Plasmodium falciparum GCalpha Guanylate cyclase alpha [Q8IHY1]

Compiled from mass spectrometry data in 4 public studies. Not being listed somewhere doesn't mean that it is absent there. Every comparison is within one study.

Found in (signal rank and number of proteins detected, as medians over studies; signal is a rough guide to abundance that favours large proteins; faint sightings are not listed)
- gametocytes	#1400 of 3300 (2 studies, 270 to 2500)
- cultured cells	#2700 of 4100 (1 study)

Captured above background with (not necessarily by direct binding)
- rapalog-induced miniTurbo recruitment to PfVAP vs no rapalog — streptavidin pull-downs from Plasmodium falciparum 3D7 blood-stage parasites expressing 2xFKBP-PfVAP and FRB-miniTurbo — 2.6× (n=3)
- PhIL1-BirA-GFP with biotin vs wild-type 3D7 with biotin — streptavidin pull-downs from Plasmodium falciparum PfPhIL1-BirA-GFP blood-stage parasites vs streptavidin pull-downs from Plasmodium falciparum 3D7 blood-stage parasites — 3.6× (n=2)